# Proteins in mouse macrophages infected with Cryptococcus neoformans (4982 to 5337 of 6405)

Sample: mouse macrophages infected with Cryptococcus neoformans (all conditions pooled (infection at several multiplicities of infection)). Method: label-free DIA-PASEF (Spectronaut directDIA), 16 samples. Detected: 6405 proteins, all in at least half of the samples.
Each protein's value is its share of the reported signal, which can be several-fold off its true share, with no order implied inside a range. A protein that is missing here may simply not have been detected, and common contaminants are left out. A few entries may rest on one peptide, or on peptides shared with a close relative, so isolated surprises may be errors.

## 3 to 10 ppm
Abcg2 (Broad substrate specificity ATP-binding cassette transporter ABCG2) [Q7TMS5] from Mus musculus
Acp2 (Lysosomal acid phosphatase) [P24638] from Mus musculus
Acsf3 (Malonate--CoA ligase ACSF3, mitochondrial) [Q3URE1] from Mus musculus
Adat1 (tRNA-specific adenosine deaminase 1) [Q9JHI2] from Mus musculus
Adat3 (Probable inactive tRNA-specific adenosine deaminase-like protein 3) [Q6PAT0] from Mus musculus
Aff4 (AF4/FMR2 family member 4) [Q9ESC8] from Mus musculus
Aif1 (Allograft inflammatory factor 1) [O70200] from Mus musculus
ALA1 (Alanine--tRNA ligase) [Q5KF97] from Cryptococcus neoformans
Aldh6a1 (Methylmalonate-semialdehyde/malonate-semialdehyde dehydrogenase [acylating], mitochondrial) [Q9EQ20] from Mus musculus
Alg9 (Alpha-1,2-mannosyltransferase ALG9) [Q8VDI9] from Mus musculus
Amacr (Alpha-methylacyl-CoA racemase) [O09174] from Mus musculus
Ankrd44 (Serine/threonine-protein phosphatase 6 regulatory ankyrin repeat subunit B) [B2RXR6] from Mus musculus
Arhgap22 (Rho GTPase-activating protein 22) [Q8BL80] from Mus musculus
Arid1b (AT-rich interactive domain-containing protein 1B) [E9Q4N7] from Mus musculus
Arl8a (ADP-ribosylation factor-like protein 8A) [Q8VEH3] from Mus musculus
Armc8 (Armadillo repeat-containing protein 8) [Q9DBR3] from Mus musculus
Aspm (Abnormal spindle-like microcephaly-associated protein homolog) [Q8CJ27] from Mus musculus
Ate1 (Arginyl-tRNA--protein transferase 1) [Q9Z2A5] from Mus musculus
Atp6v0c (V-type proton ATPase 16 kDa proteolipid subunit c) [P63082] from Mus musculus
Atpaf1 (ATP synthase mitochondrial F1 complex assembly factor 1) [Q811I0] from Mus musculus
Atrn (Attractin) [Q9WU60] from Mus musculus
B3GNT2 (N-acetyllactosaminide beta-1,3-N-acetylglucosaminyltransferase 2) [Q9Z222] from Mus musculus
Banp (Protein BANP) [Q8VBU8] from Mus musculus
Basp1 (Brain acid soluble protein 1) [Q91XV3] from Mus musculus
Baz2b (Bromodomain adjacent to zinc finger domain protein 2B) [A2AUY4] from Mus musculus
BBP (Branchpoint-bridging protein) [P0CO44] from Cryptococcus neoformans
Bloc1s3 (Biogenesis of lysosome-related organelles complex 1 subunit 3) [Q5U5M8] from Mus musculus
Bloc1s5 (Biogenesis of lysosome-related organelles complex 1 subunit 5) [Q8R015] from Mus musculus
Borcs5 (BLOC-1-related complex subunit 5) [Q9D920] from Mus musculus
Bub1b (Mitotic checkpoint serine/threonine-protein kinase BUB1 beta) [Q9Z1S0] from Mus musculus
Bud13 (BUD13 homolog) [Q8R149] from Mus musculus
Camsap2 (Calmodulin-regulated spectrin-associated protein 2) [Q8C1B1] from Mus musculus
Capn7 (Calpain-7) [Q9R1S8] from Mus musculus
Cast (Calpastatin) [P51125] from Mus musculus
Ccdc127 (Coiled-coil domain-containing protein 127) [Q3TC33] from Mus musculus
Ccdc25 (Coiled-coil domain-containing protein 25) [Q78PG9] from Mus musculus
Ccnh (Cyclin-H) [Q61458] from Mus musculus
Ccnk (Cyclin-K) [O88874] from Mus musculus
Ccnt1 (Cyclin-T1) [Q9QWV9] from Mus musculus
CCP1 (Cytochrome c peroxidase, mitochondrial) [P0CP54] from Cryptococcus neoformans
Cdc20 (Cell division cycle protein 20 homolog) [Q9JJ66] from Mus musculus
Cdk14 (Cyclin-dependent kinase 14) [O35495] from Mus musculus
Cdpf1 (Cysteine-rich DPF motif domain-containing protein 1) [Q8R3A2] from Mus musculus
Cep131 (Centrosomal protein of 131 kDa) [Q62036] from Mus musculus
Cep85l (Centrosomal protein of 85 kDa-like) [A0A1W2P884] from Mus musculus
Cgas (Cyclic GMP-AMP synthase) [Q8C6L5] from Mus musculus
Chm (Rab proteins geranylgeranyltransferase component A 1) [Q9QXG2] from Mus musculus
Ciao2b (Cytosolic iron-sulfur assembly component 2B) [Q9D187] from Mus musculus
Ckap2l (Cytoskeleton-associated protein 2-like) [Q7TS74] from Mus musculus
Clcn6 (H(+)/Cl(-) exchange transporter 6) [O35454] from Mus musculus
Cmc2 (COX assembly mitochondrial protein 2 homolog) [Q8K199] from Mus musculus
CNA00820 (Conserved expressed protein) [Q5KQ15] from Cryptococcus neoformans
CNA01050 (Sorbitol dehydrogenase, putative) [Q5KPZ2] from Cryptococcus neoformans
CNA01230 (Ubiquitin-activating enzyme E1 1) [Q5KPX3] from Cryptococcus neoformans
CNA02590 (Mitochondrial pyruvate carrier) [Q5KPJ3] from Cryptococcus neoformans
CNA04060 (S-adenosylmethionine synthase) [Q5KP62] from Cryptococcus neoformans
CNA05510 (cAMP-dependent protein kinase regulatory subunit) [Q5KNS1] from Cryptococcus neoformans
CNB03030 (histidinol-phosphate transaminase) [Q5KM46] from Cryptococcus neoformans
CNB03150 (Phosphate transport protein MIR1, putative) [Q5KM34] from Cryptococcus neoformans
CNB03520 (type I protein arginine methyltransferase) [A0A0S2LI74] from Cryptococcus neoformans
CNC00220 (CTP synthase) [Q5KLA1] from Cryptococcus neoformans
CNC02380 (Pre-mRNA-processing factor 19) [Q5KKN8] from Cryptococcus neoformans
CNC02460 (Expressed protein) [Q5KKN0] from Cryptococcus neoformans
CNC03100 (Expressed protein) [Q5KKG3] from Cryptococcus neoformans
CNC03610 (CCT-theta) [Q5KKB4] from Cryptococcus neoformans
CNC03850 (Phenylalanine--tRNA ligase beta subunit) [Q5KK90] from Cryptococcus neoformans
CNC04310 (Glycerol-3-phosphate dehydrogenase) [Q5KK44] from Cryptococcus neoformans
CNC04420 (Argininosuccinate lyase) [Q5KK33] from Cryptococcus neoformans
CNC04690 (Aminotransferase, putative) [Q5KK08] from Cryptococcus neoformans
CNC05150 (Cytochrome c oxidase assembly factor 6) [Q5KJW3] from Cryptococcus neoformans
CNC05450 (Oxidoreductase, putative) [Q5KJT3] from Cryptococcus neoformans
CNC05560 (Ribosomal large subunit biogenesis-related protein, putative) [Q5KJS1] from Cryptococcus neoformans
CNC06370 (WD-repeat protein, putative) [Q5KJJ1] from Cryptococcus neoformans
CND01230 (Meiotic recombination-related protein, putative) [Q5KIZ2] from Cryptococcus neoformans
CND02530 (C3H1-type domain-containing protein) [Q5KIL5] from Cryptococcus neoformans
CND02720 (Actin-related protein 2/3 complex subunit 4) [Q5KIJ6] from Cryptococcus neoformans
CND03940 (Coatomer subunit gamma) [Q5KI75] from Cryptococcus neoformans
CND06290 (Saccharopine dehydrogenase [NAD(+), L-lysine-forming]) [Q5KHJ2] from Cryptococcus neoformans
CNE03380 (Adenylyl-sulfate kinase) [Q5KGJ6] from Cryptococcus neoformans
CNE05040 (Glyoxal oxidase, putative) [Q5KG32] from Cryptococcus neoformans
CNF00730 (glycine--tRNA ligase) [Q5KFS5] from Cryptococcus neoformans
CNF00940 (Actin-related protein 2/3 complex subunit) [Q5KFQ5] from Cryptococcus neoformans
CNF02250 (Arg-6 protein, mitochondrial, putative) [Q5KFC3] from Cryptococcus neoformans
CNF02630 (6,7-dimethyl-8-ribityllumazine synthase) [Q5KF86] from Cryptococcus neoformans
CNF03900 (Aldehyde dehydrogenase (Alddh), putative) [Q5KEX3] from Cryptococcus neoformans
CNG00150 (Casein kinase II subunit beta) [Q5KEK8] from Cryptococcus neoformans
CNG01260 (Expressed protein) [Q5KE97] from Cryptococcus neoformans
CNG01310 (arginine--tRNA ligase) [Q5KE92] from Cryptococcus neoformans
CNG02120 (Calcium-binding protein NCS-1) [Q5KE11] from Cryptococcus neoformans
CNG02310 (Chaperone, putative) [Q5KDZ1] from Cryptococcus neoformans
CNH02370 (P-type Ca(2+) transporter) [Q5KCV6] from Cryptococcus neoformans
CNI00690 (Very-long-chain 3-oxoacyl-CoA reductase) [P0CR34] from Cryptococcus neoformans
CNI00710 (Long-chain-fatty-acid-CoA-ligase, putative) [Q5KC08] from Cryptococcus neoformans
CNI00820 (Phosphoglycerate mutase) [Q5KBZ8] from Cryptococcus neoformans
CNI02220 (SCP160 protein, putative) [Q5KBK6] from Cryptococcus neoformans
CNI02360 (NADPH dehydrogenase 2, putative) [Q5KBJ1] from Cryptococcus neoformans
CNI02990 (Uncharacterized protein) [Q5KBC7] from Cryptococcus neoformans
CNI03100 (Expressed protein) [Q5KBB7] from Cryptococcus neoformans
CNI03340 (Actin binding protein, putative) [Q5KB92] from Cryptococcus neoformans
CNJ01280 (Cytoplasm protein, putative) [Q5KAL4] from Cryptococcus neoformans
CNJ01670 (Sulfatase-modifying factor enzyme domain-containing protein) [Q5KAH5] from Cryptococcus neoformans
CNK00760 (VWFA domain-containing protein) [Q5K9U3] from Cryptococcus neoformans
CNK01960 (T-complex protein 1 subunit gamma) [Q5K9H1] from Cryptococcus neoformans
CNK02900 (Ribosomal protein 22 of the small subunit, putative) [Q5K979] from Cryptococcus neoformans
CNL04280 (NADH-ubiquinone oxidoreductase) [Q5K8W3] from Cryptococcus neoformans
CNL04780 (Carbonic anhydrase) [Q5K8R3] from Cryptococcus neoformans
CNL04890 (Cytochrome c oxidase subunit 4, mitochondrial) [Q5K8Q1] from Cryptococcus neoformans
CNL05470 (alanine--glyoxylate transaminase) [Q5K8J3] from Cryptococcus neoformans
CNL05500 (assimilatory sulfite reductase (NADPH)) [Q5K8J1] from Cryptococcus neoformans
CNM01460 (Translationally-controlled tumor protein homolog) [P0CR82] from Cryptococcus neoformans
CNM02110 (Protein phosphatase 2 (Formerly 2A), regulatory subunit A) [Q5K7K5] from Cryptococcus neoformans
CNN00800 (Protein transport protein Sec61 subunit beta) [Q5K779] from Cryptococcus neoformans
CNN01770 (Benzodiazapine receptor) [Q5K6Y4] from Cryptococcus neoformans
Cnot3 (CCR4-NOT transcription complex subunit 3) [Q8K0V4] from Mus musculus
Cnot7 (CCR4-NOT transcription complex subunit 7) [Q60809] from Mus musculus
Coro2a (Coronin-2A) [Q8C0P5] from Mus musculus
Cox20 (Cytochrome c oxidase assembly protein COX20, mitochondrial) [Q9D7J4] from Mus musculus
CPR2 (Peptidyl-prolyl cis-trans isomerase B) [P0CP78] from Cryptococcus neoformans
Csnk1g1 (Casein kinase I isoform gamma-1) [Q8BTH8] from Mus musculus
Cstf2t (Cleavage stimulation factor subunit 2 tau variant) [Q8C7E9] from Mus musculus
Ctc1 (CST complex subunit CTC1) [Q5SUQ9] from Mus musculus
Cwc27 (Spliceosome-associated protein CWC27 homolog) [Q3TKY6] from Mus musculus
Cygb (Cytoglobin) [Q9CX80] from Mus musculus
D2hgdh (D-2-hydroxyglutarate dehydrogenase, mitochondrial) [Q8CIM3] from Mus musculus
Dbr1 (Lariat debranching enzyme) [Q923B1] from Mus musculus
Dennd1a (DENN domain-containing protein 1A) [Q8K382] from Mus musculus
Dhx8 (ATP-dependent RNA helicase DHX8) [A2A4P0] from Mus musculus
Dmac1 (Distal membrane-arm assembly complex protein 1) [Q9CQ00] from Mus musculus
Dmac2 (Distal membrane-arm assembly complex protein 2) [Q9D7K5] from Mus musculus
Dmxl1 (DmX-like protein 1) [Q6PNC0] from Mus musculus
Dnajb14 (DnaJ homolog subfamily B member 14) [Q149L6] from Mus musculus
Dnttip1 (Deoxynucleotidyltransferase terminal-interacting protein 1) [Q99LB0] from Mus musculus
Dtl (Denticleless protein homolog) [Q3TLR7] from Mus musculus
Dus1l (tRNA-dihydrouridine(16/17) synthase [NAD(P)(+)]-like) [Q8C2P3] from Mus musculus
Dus2 (tRNA-dihydrouridine(20) synthase [NAD(P)+]-like) [Q9D7B1] from Mus musculus
Dvl2 (Segment polarity protein dishevelled homolog DVL-2) [Q60838] from Mus musculus
Dxo (Decapping and exoribonuclease protein) [O70348] from Mus musculus
Ecd (Protein ecdysoneless homolog) [Q9CS74] from Mus musculus
Eef1akmt2 (EEF1A lysine methyltransferase 2) [Q9D853] from Mus musculus
Eif4enif1 (Eukaryotic translation initiation factor 4E transporter) [Q9EST3] from Mus musculus
Eps8 (Epidermal growth factor receptor kinase substrate 8) [Q08509] from Mus musculus
Ercc2 (General transcription and DNA repair factor IIH helicase subunit XPD) [O08811] from Mus musculus
Exoc2 (Exocyst complex component 2) [Q9D4H1] from Mus musculus
Exoc5 (Exocyst complex component 5) [Q3TPX4] from Mus musculus
Fahd1 (Oxaloacetate tautomerase FAHD1, mitochondrial) [Q8R0F8] from Mus musculus
Fam111a (Serine protease FAM111A) [Q9D2L9] from Mus musculus
Fam118b (Protein FAM118B) [Q8C569] from Mus musculus
Fbxl8 (F-box/LRR-repeat protein 8) [Q8CIG9] from Mus musculus
Fcgr2 (Low affinity immunoglobulin gamma Fc region receptor II) [P08101] from Mus musculus
Fgd3 (FYVE, RhoGEF and PH domain-containing protein 3) [O88842] from Mus musculus
Fibp (Acidic fibroblast growth factor intracellular-binding protein) [Q9JI19] from Mus musculus
Fkbpl (FK506-binding protein-like) [O35450] from Mus musculus
Fli1 (Friend leukemia integration 1 transcription factor) [P26323] from Mus musculus
Fndc3b (Fibronectin type III domain-containing protein 3B) [Q6NWW9] from Mus musculus
Fundc2 (FUN14 domain-containing protein 2) [Q9D6K8] from Mus musculus
Galc (Galactocerebrosidase) [P54818] from Mus musculus
Gins3 (DNA replication complex GINS protein PSF3) [Q9CY94] from Mus musculus
Glipr2 (Golgi-associated plant pathogenesis-related protein 1) [Q9CYL5] from Mus musculus
Gnpat (Dihydroxyacetone phosphate acyltransferase) [P98192] from Mus musculus
Gosr2 (Golgi SNAP receptor complex member 2) [O35166] from Mus musculus
Haus8 (HAUS augmin-like complex subunit 8) [Q99L00] from Mus musculus
Hdgfl2 (Hepatoma-derived growth factor-related protein 2) [Q3UMU9] from Mus musculus
Hdhd2 (Haloacid dehalogenase-like hydrolase domain-containing protein 2) [Q3UGR5] from Mus musculus
Helz2 (3'-5' exoribonuclease HELZ2) [E9QAM5] from Mus musculus
Hexim1 (Protein HEXIM1) [Q8R409] from Mus musculus
HIS3 (Imidazoleglycerol-phosphate dehydratase) [P0CO22] from Cryptococcus neoformans
Hpdl (4-hydroxyphenylpyruvate dioxygenase-like protein) [Q8K248] from Mus musculus
Hycc1 (Hyccin) [Q6P9N1] from Mus musculus
Ift25 (Intraflagellar transport protein 25 homolog) [Q9D6H2] from Mus musculus
Il1rn (Interleukin-1 receptor antagonist protein) [P25085] from Mus musculus
Impact (Protein IMPACT) [O55091] from Mus musculus
Inf2 (Inverted formin-2) [Q0GNC1] from Mus musculus
Inip (SOSS complex subunit C) [Q3TXT3] from Mus musculus
Ino80b (INO80 complex subunit B) [Q99PT3] from Mus musculus
Ints14 (Integrator complex subunit 14) [Q8R3P6] from Mus musculus
Ints15 (Integrator complex subunit 15) [Q8BGA7] from Mus musculus
Iqsec1 (IQ motif and SEC7 domain-containing protein 1) [Q8R0S2] from Mus musculus
Irf8 (Interferon regulatory factor 8) [P23611] from Mus musculus
Kbtbd4 (Kelch repeat and BTB domain-containing protein 4) [Q8R179] from Mus musculus
Kdm3a (Lysine-specific demethylase 3A) [Q6PCM1] from Mus musculus
Kiaa0513 (Uncharacterized protein KIAA0513) [Q8R0A7] from Mus musculus
Kif3a (Kinesin-like protein KIF3A) [P28741] from Mus musculus
Knl1 (Outer kinetochore KNL1 complex subunit KNL1) [Q66JQ7] from Mus musculus
Lgalsl (Galectin-related protein) [Q8VED9] from Mus musculus
Limd2 (LIM domain-containing protein 2) [Q8BGB5] from Mus musculus
Lmo2 (Rhombotin-2) [P25801] from Mus musculus
Lpcat4 (Lysophospholipid acyltransferase LPCAT4) [Q6NVG1] from Mus musculus
Lrba (Lipopolysaccharide-responsive and beige-like anchor protein) [Q9ESE1] from Mus musculus
Lrch4 (Leucine-rich repeat and calponin homology domain-containing protein 4) [Q921G6] from Mus musculus
Lrrc9 (Leucine-rich repeat-containing protein 9) [Q8CDN9] from Mus musculus
Lsm10 (U7 snRNA-associated Sm-like protein LSm10) [Q8QZX5] from Mus musculus
LSM6 (U6 snRNA-associated Sm-like protein LSm6) [P0CR24] from Cryptococcus neoformans
Map2k6 (Dual specificity mitogen-activated protein kinase kinase 6) [P70236] from Mus musculus
Mbp (Myelin basic protein) [P04370] from Mus musculus
Mcat (Malonyl-CoA-acyl carrier protein transacylase, mitochondrial) [Q8R3F5] from Mus musculus
Med1 (Mediator of RNA polymerase II transcription subunit 1) [Q925J9] from Mus musculus
Med24 (Mediator of RNA polymerase II transcription subunit 24) [Q99K74] from Mus musculus
Mettl2 (tRNA N(3)-cytidine methyltransferase METTL2) [Q8BMK1] from Mus musculus
Mfsd1 (Lysosomal dipeptide transporter MFSD1) [Q9DC37] from Mus musculus
Mgme1 (Mitochondrial genome maintenance exonuclease 1) [Q9CXC3] from Mus musculus
Mgmt (Methylated-DNA--protein-cysteine methyltransferase) [P26187] from Mus musculus
Mitf (Microphthalmia-associated transcription factor) [Q08874] from Mus musculus
Mmgt1 (ER membrane protein complex subunit 5) [Q8K273] from Mus musculus
Mnt (Max-binding protein MNT) [O08789] from Mus musculus
MPG1 (Mannose-1-phosphate guanyltransferase) [P0CO20] from Cryptococcus neoformans
Mrpl42 (Large ribosomal subunit protein mL42) [Q9CPV3] from Mus musculus
Mt2 (Metallothionein-2) [P02798] from Mus musculus
Mthfsd (Methenyltetrahydrofolate synthase domain-containing protein) [Q3URQ7] from Mus musculus
Mtif2 (Translation initiation factor IF-2, mitochondrial) [Q91YJ5] from Mus musculus
Mtnd4 (NADH-ubiquinone oxidoreductase chain 4) [P03911] from Mus musculus
Myo19 (Unconventional myosin-XIX) [Q5SV80] from Mus musculus
Nab2 (NGFI-A-binding protein 2) [Q61127] from Mus musculus
Ncor2 (Nuclear receptor corepressor 2) [Q9WU42] from Mus musculus
Nek6 (Serine/threonine-protein kinase Nek6) [Q9ES70] from Mus musculus
Nfkbib (NF-kappa-B inhibitor beta) [Q60778] from Mus musculus
Nktr (NK-tumor recognition protein) [P30415] from Mus musculus
Noa1 (Nitric oxide-associated protein 1) [Q9JJG9] from Mus musculus
NOP58 (Nucleolar protein 58) [P0CP26] from Cryptococcus neoformans
Notch2 (Neurogenic locus notch homolog protein 2) [O35516] from Mus musculus
Nubpl (Iron-sulfur cluster transfer protein NUBPL) [Q9CWD8] from Mus musculus
Oard1 (ADP-ribose glycohydrolase OARD1) [Q8R5F3] from Mus musculus
Osgepl1 (tRNA N6-adenosine threonylcarbamoyltransferase, mitochondrial) [Q6PEB4] from Mus musculus
Ostm1 (Osteopetrosis-associated transmembrane protein 1) [Q8BGT0] from Mus musculus
Pag1 (Phosphoprotein associated with glycosphingolipid-enriched microdomains 1) [Q3U1F9] from Mus musculus
Pask (PAS domain-containing serine/threonine-protein kinase) [Q8CEE6] from Mus musculus
Patl1 (Protein PAT1 homolog 1) [Q3TC46] from Mus musculus
Paxip1 (PAX-interacting protein 1) [Q6NZQ4] from Mus musculus
Pcnx4 (Pecanex-like protein 4) [Q3UVY5] from Mus musculus
Pdcd2l (Programmed cell death protein 2-like) [Q8C5N5] from Mus musculus
Pdlim2 (PDZ and LIM domain protein 2) [Q8R1G6] from Mus musculus
Phaf1 (Phagosome assembly factor 1) [Q922R1] from Mus musculus
Phkb (Phosphorylase b kinase regulatory subunit beta) [Q7TSH2] from Mus musculus
Pias1 (E3 SUMO-protein ligase PIAS1) [O88907] from Mus musculus
Pik3c2a (Phosphatidylinositol 4-phosphate 3-kinase C2 domain-containing subunit alpha) [Q61194] from Mus musculus
Pik3cg (Phosphatidylinositol 4,5-bisphosphate 3-kinase catalytic subunit gamma isoform) [Q9JHG7] from Mus musculus
Pip4k2b (Phosphatidylinositol 5-phosphate 4-kinase type-2 beta) [Q80XI4] from Mus musculus
Pisd (Phosphatidylserine decarboxylase proenzyme, mitochondrial) [Q8BSF4] from Mus musculus
Plcb2 (1-phosphatidylinositol 4,5-bisphosphate phosphodiesterase beta-2) [A3KGF7] from Mus musculus
Poglut3 (Protein O-glucosyltransferase 3) [G5E897] from Mus musculus
Ppp1r2 (Protein phosphatase inhibitor 2) [Q9DCL8] from Mus musculus
Ppp6r1 (Serine/threonine-protein phosphatase 6 regulatory subunit 1) [Q7TSI3] from Mus musculus
Prkaca (cAMP-dependent protein kinase catalytic subunit alpha) [P05132] from Mus musculus
Prpf18 (Pre-mRNA-splicing factor 18) [Q8BM39] from Mus musculus
Psmc3ip (Homologous-pairing protein 2 homolog) [O35047] from Mus musculus
Pxk (PX domain-containing protein kinase-like protein) [Q8BX57] from Mus musculus
Pycard (Apoptosis-associated speck-like protein containing a CARD) [Q9EPB4] from Mus musculus
Q9CYI0 (Protein Njmu-R1) from Mus musculus
Rab12 (Ras-related protein Rab-12) [P35283] from Mus musculus
Rasal1 (RasGAP-activating-like protein 1) [Q9Z268] from Mus musculus
Rcor3 (REST corepressor 3) [Q6PGA0] from Mus musculus
Reep5 (Receptor expression-enhancing protein 5) [Q60870] from Mus musculus
Rif1 (Telomere-associated protein RIF1) [Q6PR54] from Mus musculus
Ring1 (E3 ubiquitin-protein ligase RING1) [O35730] from Mus musculus
Ripor1 (Rho family-interacting cell polarization regulator 1) [Q68FE6] from Mus musculus
Rmnd1 (Required for meiotic nuclear division protein 1 homolog) [Q8CI78] from Mus musculus
Rngtt (mRNA-capping enzyme) [O55236] from Mus musculus
Rpp25l (Ribonuclease P protein subunit p25-like protein) [Q99JH1] from Mus musculus
Rrn3 (RNA polymerase I-specific transcription initiation factor RRN3) [B2RS91] from Mus musculus
Sap30 (Histone deacetylase complex subunit SAP30) [O88574] from Mus musculus
Scamp1 (Secretory carrier-associated membrane protein 1) [Q8K021] from Mus musculus
Scd2 (Stearoyl-CoA desaturase 2) [P13011] from Mus musculus
Scrn3 (Secernin-3) [Q3TMH2] from Mus musculus
Sec14l1 (SEC14-like protein 1) [A8Y5H7] from Mus musculus
Secisbp2l (Selenocysteine insertion sequence-binding protein 2-like) [Q6A098] from Mus musculus
Selenof (Selenoprotein F) [Q9ERR7] from Mus musculus
Sergef (Secretion-regulating guanine nucleotide exchange factor) [Q80YD6] from Mus musculus
Sf3b4 (Splicing factor 3B subunit 4) [Q8QZY9] from Mus musculus
Sgk3 (Serine/threonine-protein kinase Sgk3) [Q9ERE3] from Mus musculus
Siae (Sialate O-acetylesterase) [P70665] from Mus musculus
Sirt5 (NAD-dependent protein deacylase sirtuin-5, mitochondrial) [Q8K2C6] from Mus musculus
Ska2 (SKA complex subunit 2) [Q9CR46] from Mus musculus
Slc12a6 (Solute carrier family 12 member 6) [Q924N4] from Mus musculus
Slc25a16 (Solute carrier family 25 member 16) [Q8C0K5] from Mus musculus
Slc25a32 (Solute carrier family 25 member 32) [Q8BMG8] from Mus musculus
Slc30a5 (Proton-coupled zinc antiporter SLC30A5) [Q8R4H9] from Mus musculus
Slc35a1 (CMP-sialic acid transporter) [Q61420] from Mus musculus
Slc38a10 (Solute carrier family 38 member 10) [Q5I012] from Mus musculus
Slu7 (Pre-mRNA-splicing factor SLU7) [Q8BHJ9] from Mus musculus
Snx20 (Sorting nexin-20) [Q9D2Y5] from Mus musculus
Sos2/Sos1 (Son of sevenless homolog 2) [Q02384] from Mus musculus
Spc24 (Kinetochore protein Spc24) [Q9D083] from Mus musculus
Spc25 (Kinetochore protein Spc25) [Q3UA16] from Mus musculus
Sphk2 (Sphingosine kinase 2) [Q9JIA7] from Mus musculus
Sppl2a (Signal peptide peptidase-like 2A) [Q9JJF9] from Mus musculus
Srek1 (Splicing regulatory glutamine/lysine-rich protein 1) [Q8BZX4] from Mus musculus
Stag1 (Cohesin subunit SA-1) [Q9D3E6] from Mus musculus
Stam (Signal transducing adapter molecule 1) [P70297] from Mus musculus
Stk11ip (Serine/threonine-protein kinase 11-interacting protein) [Q3TAA7] from Mus musculus
Stx8 (Syntaxin-8) [O88983] from Mus musculus
Sun1 (SUN domain-containing protein 1) [Q9D666] from Mus musculus
Tacc1 (Transforming acidic coiled-coil-containing protein 1) [Q6Y685] from Mus musculus
Tada3 (Transcriptional adapter 3) [Q8R0L9] from Mus musculus
Taf6l (TAF6-like RNA polymerase II p300/CBP-associated factor-associated factor 65 kDa subunit 6L) [Q8R2K4] from Mus musculus
Tbc1d2b (TBC1 domain family member 2B) [Q3U0J8] from Mus musculus
Tbc1d31 (TBC1 domain family member 31) [Q6NXY1] from Mus musculus
Tbck (TBC domain-containing protein kinase-like protein) [Q8BM85] from Mus musculus
Tdrkh (Tudor and KH domain-containing protein) [Q80VL1] from Mus musculus
Tec (Tyrosine-protein kinase Tec) [P24604] from Mus musculus
Telo2 (Telomere length regulation protein TEL2 homolog) [Q9DC40] from Mus musculus
Terf2 (Telomeric repeat-binding factor 2) [O35144] from Mus musculus
Tes (Testin) [P47226] from Mus musculus
TIF34 (Eukaryotic translation initiation factor 3 subunit I) [P0CS32] from Cryptococcus neoformans
TIM10 (Mitochondrial import inner membrane translocase subunit TIM10) [P0CR98] from Cryptococcus neoformans
Timm10 (Mitochondrial import inner membrane translocase subunit Tim10) [P62073] from Mus musculus
Timm17b (Mitochondrial import inner membrane translocase subunit Tim17-B) [Q9Z0V7] from Mus musculus
Tle1/Tle4 (Transducin-like enhancer protein 1) [Q62440] from Mus musculus
Tmed2 (Transmembrane emp24 domain-containing protein 2) [Q9R0Q3] from Mus musculus
Tmem168 (Transmembrane protein 168) [Q91VX9] from Mus musculus
Tmem192 (Transmembrane protein 192) [Q9CXT7] from Mus musculus
Tmem63a (Mechanosensitive cation channel TMEM63A) [Q91YT8] from Mus musculus
Tmtc3 (Protein O-mannosyl-transferase TMTC3) [Q8BRH0] from Mus musculus
Tnrc18 (Trinucleotide repeat-containing gene 18 protein) [Q80WC3] from Mus musculus
Tnrc6a (Trinucleotide repeat-containing gene 6A protein) [Q3UHK8] from Mus musculus
Top3b (DNA topoisomerase 3-beta-1) [Q9Z321] from Mus musculus
Tor1a (Torsin-1A) [Q9ER39] from Mus musculus
Tor1aip1 (Torsin-1A-interacting protein 1) [Q921T2] from Mus musculus
Trappc4 (Trafficking protein particle complex subunit 4) [Q9ES56] from Mus musculus
Trappc6b (Trafficking protein particle complex subunit 6B) [Q9D289] from Mus musculus
Trappc9 (Trafficking protein particle complex subunit 9) [Q3U0M1] from Mus musculus
Trit1 (tRNA dimethylallyltransferase) [Q80UN9] from Mus musculus
Trmt11 (tRNA (guanine(10)-N(2))-methyltransferase TRMT11) [Q9CWH5] from Mus musculus
Trmt13 (tRNA:m(4)X modification enzyme TRM13 homolog) [Q8BYH3] from Mus musculus
Tti1 (TELO2-interacting protein 1 homolog) [Q91V83] from Mus musculus
Tubb3 (Tubulin beta-3 chain) [Q9ERD7] from Mus musculus
Tubgcp3 (Gamma-tubulin complex component 3) [P58854] from Mus musculus
Txnip (Thioredoxin-interacting protein) [Q8BG60] from Mus musculus
Ubr1 (E3 ubiquitin-protein ligase UBR1) [O70481] from Mus musculus
Uhrf2 (E3 ubiquitin-protein ligase UHRF2) [Q7TMI3] from Mus musculus
Unc119 (Protein unc-119 homolog A) [Q9Z2R6] from Mus musculus
Uqcr10 (Cytochrome b-c1 complex subunit 9) [Q8R1I1] from Mus musculus
Urb1 (Nucleolar pre-ribosomal-associated protein 1) [Q571H0] from Mus musculus
Usp28 (Ubiquitin carboxyl-terminal hydrolase 28) [Q5I043] from Mus musculus
Usp37 (Ubiquitin carboxyl-terminal hydrolase 37) [Q8C0R0] from Mus musculus
Usp40 (Ubiquitin carboxyl-terminal hydrolase 40) [Q8BWR4] from Mus musculus
VAC8 (Vacuolar protein 8) [P0CM60] from Cryptococcus neoformans
Vamp4 (Vesicle-associated membrane protein 4) [O70480] from Mus musculus
Vipas39 (Spermatogenesis-defective protein 39 homolog) [Q8BGQ1] from Mus musculus
Vps26c (Vacuolar protein sorting-associated protein 26C) [O35075] from Mus musculus
Vps8 (Vacuolar protein sorting-associated protein 8 homolog) [Q0P5W1] from Mus musculus
Xiap (E3 ubiquitin-protein ligase XIAP) [Q60989] from Mus musculus
Xpr1 (Solute carrier family 53 member 1) [Q9R031] from Mus musculus
Yif1a (Protein YIF1A) [Q91XB7] from Mus musculus
Zcchc9 (Zinc finger CCHC domain-containing protein 9) [Q8R1J3] from Mus musculus
Zfp809 (Zinc finger protein 809) [G3X9G7] from Mus musculus
Zgpat (Zinc finger CCCH-type with G patch domain-containing protein) [Q8VDM1] from Mus musculus
Zmpste24 (CAAX prenyl protease 1 homolog) [Q80W54] from Mus musculus
Znf106 (Zinc finger protein 106) [O88466] from Mus musculus
Znf24 (Zinc finger protein 24) [Q91VN1] from Mus musculus
Znf48 (Zinc finger protein 48) [Q3US17] from Mus musculus
Znf592 (Zinc finger protein 592) [Q8BHZ4] from Mus musculus
Znf787 (Zinc finger protein 787) [Q8BIF9] from Mus musculus
Znhit3 (Zinc finger HIT domain-containing protein 3) [Q9CQK1] from Mus musculus
Zswim8 (Zinc finger SWIM domain-containing protein 8) [Q3UHH1] from Mus musculus
Zw10 (Centromere/kinetochore protein zw10 homolog) [O54692] from Mus musculus
Zwint (Outer kinetochore KNL1 complex subunit ZWINT) [Q9CQU5] from Mus musculus
Zzef1 (Zinc finger ZZ-type and EF-hand domain-containing protein 1) [Q5SSH7] from Mus musculus